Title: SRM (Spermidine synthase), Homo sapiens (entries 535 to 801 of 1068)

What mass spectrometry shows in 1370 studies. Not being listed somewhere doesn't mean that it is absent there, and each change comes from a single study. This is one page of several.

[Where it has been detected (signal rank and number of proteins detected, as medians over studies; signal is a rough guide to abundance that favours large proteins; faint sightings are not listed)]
• HFFF-TERT fibroblasts (Homo sapiens with Human betaherpesvirus 5) — rank 1800 of 7000 (2 studies, 1200 to 2300)
• entorhinal cortex — rank 1500 of 4800 (1 study)
• OE19 cells — rank 1200 of 3200 (1 study)
• OV231 cells — rank 1800 of 7200 (1 study)
• monocyte-derived macrophages — rank 1600 of 5700 (6 studies, 910 to 2900)
• myospheres — rank 1100 of 2500 (1 study)
• BJ fibroblasts — rank 1100 of 2500 (1 study)
• HFE cells — rank 880 of 1700 (1 study)
• Burkitt lymphoma tumor — rank 1500 of 4900 (1 study)
• HPAC cells — rank 1100 of 2400 (3 studies, 1000 to 1300)
• hippocampal graft (Homo sapiens with Mus musculus) — rank 1900 of 7600 (1 study)
• NCI-H292 cells — rank 970 of 2000 (1 study)
• A549-ACE2 cells (Homo sapiens with Severe acute respiratory syndrome coronavirus 2) — rank 1600 of 5700 (3 studies, 560 to 2000)
• NCM460 cells — rank 790 of 1300 (1 study)
• A-498 cells — rank 1600 of 5300 (2 studies, 1000 to 2100)
• tumor-associated macrophages — rank 1500 of 4700 (2 studies, 1300 to 1600)
• lung tumor — rank 1500 of 4700 (5 studies, 720 to 2200)
• enteroids — rank 1700 of 6300 (1 study)
• GP2d cells — rank 1700 of 6200 (1 study)
• Huh7 cells (Homo sapiens with SARS coronavirus) — rank 1800 of 6500 (1 study)
• primary hepatocytes — rank 1600 of 5400 (2 studies, 1500 to 1700)
• SeAx cells — rank 1300 of 3500 (1 study)
• pancreatic cancer cells — rank 1700 of 6300 (3 studies, 490 to 2100)
• A549-hACE2 cells (Homo sapiens with Severe acute respiratory syndrome coronavirus 2) — rank 1800 of 6700 (1 study)
• menstrual blood-derived mesenchymal stem cells — rank 790 of 1300 (1 study)
• A549 cells (Homo sapiens with Human adenovirus C serotype 5) — rank 1700 of 5600 (1 study)
• LNCaP AI cells — rank 1800 of 6700 (1 study)
• iPSC-derived microglia — rank 1800 of 6500 (3 studies, 1000 to 2200)
• meningioma — rank 1000 of 2100 (1 study)
• iPSC-derived neural stem cells — rank 860 of 1500 (1 study)
• CA1 region of hippocampus — rank 1600 of 5300 (1 study)
• bone marrow reticulocytes — rank 930 of 1700 (1 study)
• MAST109 cells — rank 2100 of 8700 (1 study)
• amygdala — rank 930 of 1700 (1 study)
• SNU-C5 cells (Homo sapiens with Escherichia coli) — rank 2100 of 9100 (1 study)
• cardiac organoids — rank 1600 of 5200 (2 studies, 1300 to 2000)
• PANC-1 and stellate cell co-culture — rank 1000 of 2200 (1 study)
• MEL202 R625G-DEG cells — rank 2000 of 7900 (1 study)
• high-grade glioma — rank 1300 of 3500 (2 studies, 770 to 1900)
• brain — rank 1500 of 4700 (5 studies, 860 to 2200)
• pancreatic tumor — rank 1600 of 5100 (4 studies, 1500 to 2000)
• HPAF-II cells — rank 1400 of 3800 (2 studies, 1200 to 1500)
• CFPAC-1 cells — rank 1100 of 2200 (2 studies)
• pancreatic β-like cell spheroids — rank 1100 of 2400 (1 study)
• 3D bone model — rank 1300 of 3300 (1 study)
• cortical neurons — rank 1000 of 2200 (1 study)
• jejunal enteroids — rank 1900 of 6700 (1 study)
• CD3+ T cells — rank 1300 of 3100 (1 study)
• HaCaT cells (Homo sapiens with Human alphaherpesvirus 1) — rank 1700 of 5800 (1 study)
• A549-hACE2 cells — rank 1900 of 6700 (1 study)
• ovarian tumor — rank 2000 of 7300 (3 studies, 1500 to 2200)
• breast — rank 1200 of 2600 (5 studies, 230 to 2200)
• maternal-fetal contact region — rank 800 of 1200 (1 study)
• Calu-3 cells (Homo sapiens with Severe acute respiratory syndrome coronavirus 2) — rank 2000 of 7400 (4 studies, 1300 to 2800)
• giant cell tumor of bone cells — rank 1900 of 7000 (1 study)
• intestinal epithelial cell monolayers — rank 1700 of 5500 (1 study)
• Huh7 cells (Homo sapiens with Severe acute respiratory syndrome coronavirus 2) — rank 1800 of 5900 (2 studies, 1400 to 2200)
• pericytes (Homo sapiens with Human immunodeficiency virus 1 with Severe acute respiratory syndrome coronavirus 2) — rank 1900 of 6500 (1 study)
• H1975 cells — rank 1300 of 3000 (1 study)
• MCF7 and T47D cells — rank 2000 of 7400 (1 study)
• placenta — rank 930 of 1600 (1 study)
• prostate cancer organoids — rank 2000 of 7100 (1 study)
• iPSC-derived neural stem cells (Homo sapiens with Zika virus) — rank 900 of 1500 (1 study)
• iPSC-derived macrophages — rank 1600 of 4500 (4 studies, 510 to 2200)
• Mast97 cells — rank 2200 of 8700 (1 study)
• Caki-2 cells — rank 1300 of 3300 (1 study)
• SCC-25 cells — rank 1300 of 3300 (1 study)
• LM2 cells — rank 2000 of 7400 (1 study)
• gastric tumor tissue immune cells — rank 950 of 1600 (1 study)
• infrarenal aorta — rank 1100 of 2300 (1 study)
• chronic lymphocytic leukemia cells — rank 1500 of 3800 (3 studies, 1100 to 1600)
• colorectal adenoma — rank 1700 of 5200 (2 studies, 1400 to 2100)
• glioblastoma tumor — rank 1300 of 3100 (1 study)
• ventricular zone — rank 1200 of 2600 (1 study)
• MKN cells — rank 1100 of 2200 (1 study)
• adrenal medulla — rank 1200 of 2400 (1 study)
• K029A cells — rank 1900 of 6300 (1 study)
• glioblastoma stem cells — rank 1400 of 3400 (1 study)
• OCI-Ly1 cells — rank 2100 of 7900 (1 study)
• UPMM2 cells — rank 1300 of 3000 (1 study)
• pancreatic cancer cell lines — rank 1400 of 3500 (1 study)
• Calu-3 cells — rank 2100 of 7400 (2 studies, 1400 to 2800)
• kidney — rank 1600 of 4500 (3 studies, 1400 to 2700)
• fibroblastic foci — rank 870 of 1300 (1 study)
• pericytes (Homo sapiens with Severe acute respiratory syndrome coronavirus 2) — rank 1900 of 6500 (1 study)
• umbilical cord blood — rank 1100 of 2200 (1 study)
• intestinal organoid monolayers (Homo sapiens with microbial community) — rank 1900 of 6300 (1 study)
• SNU-C5 cells — rank 2200 of 8000 (1 study)
• adrenal gland — rank 2000 of 6900 (2 studies, 2000 to 2100)
• 1BR3-hTERT cells — rank 2100 of 7400 (1 study)
• prostate tumor xenograft — rank 940 of 1500 (1 study)
• regulatory T cells — rank 1400 of 3100 (1 study)
• skeletal muscle — rank 1400 of 3100 (8 studies, middle half 1300 to 1500)
• hepatocyte spheroids — rank 1400 of 3200 (3 studies, 1300 to 1700)
• hippocampus — rank 1600 of 4200 (3 studies, 1600 to 1800)
• LS174T cells — rank 1700 of 4700 (2 studies, 1200 to 2200)
• HGEK-16 gingival keratinocytes — rank 1400 of 3100 (1 study)
• anterior lens capsule — rank 1800 of 5500 (1 study)
• A431/CCKBR cells — rank 1500 of 3500 (1 study)
• SW48 cells — rank 1400 of 3400 (1 study)
• colon organoids — rank 1800 of 5400 (2 studies, 1600 to 2000)
• OE33 cells — rank 1800 of 5500 (1 study)
• PL45 cells — rank 1200 of 2500 (1 study)
• A549 cells (Homo sapiens with Severe acute respiratory syndrome coronavirus 2) — rank 1600 of 4100 (4 studies, 670 to 2300)
• PEO1 cells — rank 2000 of 6300 (1 study)
• HFFF2 cells (Homo sapiens with Human betaherpesvirus 5) — rank 2100 of 6800 (1 study)
• neural stem cell spheroids — rank 1300 of 2600 (1 study)
• SiHa cells — rank 950 of 1400 (1 study)
• brainstem organoids — rank 1400 of 3000 (1 study)
• HFF cells infected with parasites (Toxoplasma gondii with Homo sapiens) — rank 1600 of 4000 (1 study)
• medulla oblongata — rank 1400 of 2900 (1 study)
• vertebra — rank 1900 of 5700 (1 study)
• monocytes (Homo sapiens with Zika virus) — rank 1400 of 2800 (1 study)
• carotid atherosclerotic plaque — rank 1700 of 4400 (1 study)
• CHME3 cells — rank 1600 of 3800 (1 study)
• microglia — rank 2200 of 7200 (1 study)
• conventional CD4+ T cells — rank 1400 of 3000 (1 study)
• KM12 cells — rank 1900 of 5500 (2 studies, 1100 to 2700)
• iris — rank 1400 of 2800 (1 study)
• pancreatic duct-like organoids — rank 1800 of 5200 (2 studies, 1500 to 2200)
• CD8+ T cell clones — rank 1400 of 2800 (1 study)
• subcutaneous adipose tissue — rank 1800 of 4800 (2 studies, 1400 to 2100)
• pelvis — rank 1900 of 5400 (1 study)
• AC16 cells (Homo sapiens with Severe acute respiratory syndrome coronavirus 2) — rank 1700 of 4400 (1 study)
• pancreatic tumor stroma — rank 1100 of 1900 (1 study)
• valve interstitial cells — rank 2300 of 7600 (1 study)
• CD8+ T cells — rank 1300 of 2600 (3 studies, 210 to 1400)
• Caco-2 cells (Homo sapiens with Severe acute respiratory syndrome coronavirus 2) — rank 1900 of 5100 (4 studies, 1200 to 2200)
• meninges — rank 1400 of 2800 (2 studies, 1100 to 1700)
• alveolar type 2 epithelial cells — rank 1300 of 2600 (1 study)
• Huh7 cells (Homo sapiens with MERS coronavirus) — rank 2200 of 6900 (1 study)
• pheochromocytoma cells — rank 1600 of 3600 (1 study)
• stem cell-derived cardiomyocyte aggregates — rank 1700 of 4000 (1 study)
• pancreatic stroma — rank 1900 of 5300 (1 study)
• cancer cell lines — rank 2200 of 6900 (2 studies, 1400 to 3000)
• lung — rank 1800 of 4700 (7 studies, 1200 to 2100)
• C-28/I2 cells — rank 1700 of 3800 (1 study)
• fibroblasts (Homo sapiens with Human betaherpesvirus 5) — rank 2200 of 6900 (1 study)
• ERα-CALUX cells — rank 1800 of 4700 (1 study)
• blood — rank 1600 of 3400 (1 study)
• HLE-B3 cells — rank 1800 of 4600 (1 study)
• podocytes — rank 1300 of 2400 (1 study)
• left ventricle — rank 2000 of 5600 (4 studies, 1800 to 2400)
• luminal progenitor cells — rank 2100 of 5800 (1 study)
• NUGC cells — rank 1300 of 2200 (1 study)
• KMS-34 cells — rank 1900 of 4700 (1 study)
• ovarian clear cell carcinoma cells — rank 2100 of 6100 (1 study)
• spleen — rank 1600 of 3200 (1 study)
• UMRC-2 cells — rank 1300 of 2400 (1 study)
• T2 cells — rank 1900 of 4700 (1 study)
• TT cells — rank 2500 of 8100 (1 study)
• MDA-MB-468 cells — rank 2100 of 5600 (5 studies, 1000 to 2300)
• HK-2 cells (Homo sapiens with Severe acute respiratory syndrome coronavirus 2) — rank 1800 of 4300 (1 study)
• heart — rank 1800 of 4300 (2 studies, 1800 to 1900)
• sperm — rank 2300 of 6800 (2 studies, 2200 to 2400)
• metastatic pancreatic ductal adenocarcinoma tumor — rank 2300 of 7000 (1 study)
• glioblastoma primary cells — rank 1600 of 3200 (1 study)
• dorsolateral prefrontal cortex — rank 1500 of 2800 (1 study)
• platelets — rank 1700 of 3800 (2 studies, 1700 to 1800)
• neutrophils — rank 2000 of 5000 (1 study)
• femoral artery — rank 1700 of 3600 (1 study)
• olfactory mucosa — rank 1700 of 3300 (1 study)
• PNT1A cells — rank 2100 of 5300 (1 study)
• iPSC-derived neuronal cells — rank 2500 of 7600 (1 study)
• brain organoids (Homo sapiens with Oropouche virus) — rank 2100 of 5200 (1 study)
• BxPC-3 cells — rank 1700 of 3300 (3 studies, 850 to 1700)
• midbrain organoids — rank 2300 of 6300 (1 study)
• HepaRG cells — rank 1400 of 2200 (3 studies, 840 to 1400)
• D283 Med cells — rank 2900 of 9600 (1 study)
• skull — rank 1900 of 4200 (2 studies, 1600 to 2200)
• TIG-3 cells — rank 2400 of 6700 (1 study)
• SKOV3-IP1 cells — rank 2300 of 6300 (1 study)
• pleura — rank 2200 of 5500 (1 study)
• paraganglioma — rank 1800 of 3500 (1 study)
• SK-OV-3 cells — rank 2100 of 4800 (3 studies, 850 to 2600)
• prefrontal cortex — rank 2100 of 5100 (2 studies, 710 to 3600)
• Capan-2 cells — rank 1500 of 2400 (3 studies, 1400 to 1700)
• prostate — rank 2100 of 4700 (2 studies, 1500 to 2700)
• exocrine pancreas parenchyma — rank 1500 of 2500 (1 study)
• ACH-3P cells — rank 1500 of 2600 (1 study)
• mitral valve — rank 1700 of 3000 (1 study)
• ovarian carcinoma — rank 2000 of 4400 (1 study)
• mature monocyte-derived dendritic cells (Homo sapiens with human herpesvirus 1) — rank 1900 of 3800 (1 study)
• left atrium — rank 2200 of 5300 (1 study)
• thyroid gland — rank 2000 of 4100 (2 studies, 1800 to 2200)
• peripheral blood mononuclear cells — rank 2400 of 6100 (4 studies, 1600 to 3300)
• MDA-MB-435 cells — rank 1400 of 2000 (1 study)
• iPSC-derived neural cells — rank 2800 of 8300 (1 study)
• IMR-32 cells — rank 1700 of 3200 (1 study)
• pluripotent stem cell-derived neurons — rank 2000 of 4100 (1 study)
• kidney cortex — rank 1900 of 3600 (2 studies, 250 to 3500)
• middle temporal gyrus — rank 1800 of 3200 (1 study)
• right ventricle myocardium — rank 1600 of 2600 (1 study)
• SEM cells — rank 2800 of 8100 (1 study)
• Hep3B2.1-7 cells — rank 2500 of 6600 (1 study)
• skin-derived mast cells — rank 2000 of 4100 (1 study)
• hepatocyte-like cells — rank 1800 of 3300 (1 study)
• frontal lobe — rank 1700 of 3000 (1 study)
• cerebellum — rank 1900 of 3700 (5 studies, 1800 to 2600)
• amniotic fluid cells — rank 1700 of 2700 (1 study)
• monocyte-derived mature dendritic cells (Homo sapiens with Human alphaherpesvirus 1) — rank 2000 of 3900 (1 study)
• nasal mucosa — rank 2000 of 4000 (1 study)
• myotubes — rank 1600 of 2500 (3 studies, 650 to 1700)
• sensorimotor cortex — rank 1800 of 3200 (1 study)
• differentiated neurons — rank 1800 of 3200 (1 study)
• BT-20 cells — rank 2500 of 6000 (2 studies, 1500 to 3600)
• ileum — rank 1900 of 3500 (1 study)
• liver spheroids — rank 2500 of 5900 (1 study)
• colon mucosa — rank 1900 of 3300 (3 studies, 1800 to 1900)
• premotor cortex — rank 2000 of 3700 (1 study)
• monocytes — rank 1800 of 2900 (4 studies, 1400 to 2300)
• colon — rank 2200 of 4600 (4 studies, 720 to 2600)
• right atrium — rank 2400 of 5200 (2 studies, 2100 to 2600)
• VM-Cub-1 cells — rank 1600 of 2400 (1 study)
• parietal cortex — rank 2000 of 3700 (1 study)
• HSMM-C3 cells — rank 2100 of 4100 (1 study)
• H1944 cells — rank 1700 of 2700 (1 study)
• left ventricle myocardium — rank 1700 of 2700 (1 study)
• low-grade serous ovarian carcinoma cell lines — rank 2500 of 5500 (1 study)
• sonicate fluid — rank 1800 of 2700 (1 study)
• urinary bladder — rank 2300 of 4600 (1 study)
• visceral adipose tissue — rank 1700 of 2500 (1 study)
• embryoid bodies — rank 2900 of 7200 (1 study)
• RH36 cells — rank 2300 of 4300 (1 study)
• liver — rank 2500 of 4900 (15 studies, middle half 2100 to 2800)
• stem cell-derived cerebral organoids — rank 2600 of 5600 (1 study)
• mature monocyte-derived dendritic cells — rank 2200 of 3800 (1 study)
• monocyte-derived mature dendritic cells — rank 2200 of 3900 (1 study)
• B cells — rank 2500 of 4900 (2 studies, 580 to 4400)
• heart left ventricle — rank 2600 of 5500 (3 studies, 1700 to 2900)
• SK-N-SH cells (Homo sapiens with Severe acute respiratory syndrome coronavirus 2) — rank 2400 of 4600 (1 study)
• jejunal mucosa — rank 2900 of 6400 (1 study)
• mature monocyte-derived dendritic cells (Homo sapiens with human herpesvirus 2) — rank 2200 of 3800 (1 study)
• OMM2.3 cells — rank 2100 of 3300 (1 study)
• astrocytes (Homo sapiens with Severe acute respiratory syndrome coronavirus 2) — rank 2700 of 5600 (1 study)
• bronchoalveolar lavage fluid — rank 2500 of 4600 (1 study)
• synovial membrane — rank 3100 of 7000 (1 study)
• kidney organoids — rank 2300 of 3800 (2 studies, 2100 to 2500)
• NLF cells — rank 2200 of 3600 (1 study)
• tear fluid — rank 2100 of 3200 (2 studies, 1900 to 2300)
• endometrium — rank 2400 of 4000 (1 study)
• interventricular septum — rank 2800 of 5400 (1 study)
• pancreatic tumor epithelium — rank 2100 of 3200 (1 study)
• motor cortex — rank 2100 of 3000 (1 study)
• colon submucosa/wall — rank 2100 of 3000 (1 study)
• vertebra bone marrow — rank 2800 of 5400 (1 study)
• monocyte-derived mature dendritic cells (Homo sapiens with Human alphaherpesvirus 2) — rank 2400 of 3900 (1 study)
• blood neutrophils — rank 2600 of 4300 (5 studies, 2200 to 3100)
• astrocytes (Homo sapiens with Human immunodeficiency virus 1 with Severe acute respiratory syndrome coronavirus 2) — rank 3000 of 5600 (1 study)
• NBL-S cells — rank 2500 of 3900 (1 study)
• temporal lobe — rank 2500 of 3800 (1 study)
• CuFi-5 cells — rank 2500 of 3700 (1 study)
• hepatocytes — rank 2700 of 4300 (2 studies)
• colon goblet cells — rank 3500 of 6800 (1 study)
• proximal tubular epithelial cells — rank 3400 of 6400 (1 study)
• kidney tubules — rank 3000 of 5000 (1 study)
• pelvis bone marrow — rank 3200 of 5500 (1 study)
• testis — rank 3300 of 5700 (1 study)
• transplanted colon organoids — rank 3000 of 4700 (1 study)
• induced hepatocytes — rank 3300 of 5900 (1 study)
• blood platelets — rank 2800 of 4100 (1 study)
• iPSC-derived cardioids — rank 3000 of 4600 (1 study)
• skull bone marrow — rank 2900 of 4300 (1 study)
• soleus muscle — rank 3000 of 4700 (2 studies, 2100 to 4000)
• kidney tubulointerstitium — rank 4400 of 6800 (1 study)
• tumor — rank 4200 of 6200 (1 study)
• pancreatic neuroendocrine neoplasm — rank 4700 of 7000 (1 study)